Mycolicibacterium smegmatis MSMEG_1746 6-hydroxy-D-nicotine oxidase

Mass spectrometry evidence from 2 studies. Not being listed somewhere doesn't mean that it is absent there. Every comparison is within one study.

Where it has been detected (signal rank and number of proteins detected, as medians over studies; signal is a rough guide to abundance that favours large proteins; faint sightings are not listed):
cultured cells: rank 2600 of 3700 (2 studies, 2500 to 2700)

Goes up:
Mycolicibacterium smegmatis wild-type cells grown to mid-log phase in 7H9 medium | riboflavin supplementation vs none | 1.6x (n=3)

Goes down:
Mycolicibacterium smegmatis MC2 155 cultures grown in 7H9 medium | heat shock 45 °C for 3 h vs 37 °C, wild type | 3.4x (n=3)